== 3-methyl-2-oxobutanoate dehydrogenase (2-methylpropanoyl-transferring) (BCKDHB), Sus scrofa ==

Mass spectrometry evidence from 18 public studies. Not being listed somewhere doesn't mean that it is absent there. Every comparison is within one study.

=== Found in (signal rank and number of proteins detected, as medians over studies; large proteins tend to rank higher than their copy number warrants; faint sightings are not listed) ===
pancreas  rank 940 of 6500 (2 studies, 830 to 1000)
heart  rank 690 of 2400 (1 study)
liver  rank 980 of 3700 (2 studies, 740 to 1200)
pituitary gland  rank 1500 of 6400 (1 study)
heart  rank 760 of 1400 (1 study)
heart left ventricle  rank 1100 of 2400 (2 studies, 700 to 1500)
left ventricle  rank 1600 of 5000 (1 study)
right ventricle  rank 1600 of 5000 (1 study)
caudate nucleus  rank 1700 of 5100 (1 study)
skeletal muscle  rank 1300 of 3000 (1 study)
left atrium  rank 1700 of 5200 (1 study)
right atrium  rank 1900 of 5200 (1 study)
cerebral cortex  rank 1800 of 4600 (1 study)
pancreatic ductal organoids  rank 2600 of 8300 (1 study)
kidney  rank 1700 of 3300 (1 study)
granulosa cells  rank 2600 of 4300 (1 study)
longissimus dorsi muscle  rank 3000 of 5100 (1 study)
lung  rank 3900 of 6100 (1 study)

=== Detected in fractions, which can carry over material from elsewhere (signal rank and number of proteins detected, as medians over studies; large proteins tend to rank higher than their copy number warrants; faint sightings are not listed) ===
liver, microsomes  rank 150 of 1600 (1 study)

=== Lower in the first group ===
6 months vs 0 months old, small-body Lijiang pigs [longissimus dorsi muscle of small-body Lijiang pigs]: 4.7x (n=3)
Duchenne muscular dystrophy model (DMD exon 52 deletion) vs wild type [skeletal muscle (tibialis cranialis) of 3.5-month-old pigs]: 2x (n=3)